**iscS1 (Putative cysteine desulfurase IscS 1) in Bacillus subtilis**

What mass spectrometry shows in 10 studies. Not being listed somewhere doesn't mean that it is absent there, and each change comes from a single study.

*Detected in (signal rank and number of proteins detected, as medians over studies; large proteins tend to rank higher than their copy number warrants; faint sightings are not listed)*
* spores and germinating cells | no. 500 of 1500 (1 study)
* spores | no. 580 of 1300 (1 study)
* cultured cells | no. 710 of 1700 (6 studies, 540 to 880)
* pellicle biofilm | no. 1100 of 2500 (1 study)

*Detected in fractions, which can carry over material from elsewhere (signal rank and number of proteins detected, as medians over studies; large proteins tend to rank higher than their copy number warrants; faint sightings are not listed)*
* cultured cells, soluble fraction | no. 410 of 1700 (1 study)

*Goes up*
* subtilin-induced IsaA production (2 h) vs non-induced [cytosolic fraction of Bacillus subtilis 168 carrying pRAG3::isaA grown in LB medium]: quantified only in IsaA induced (n=3)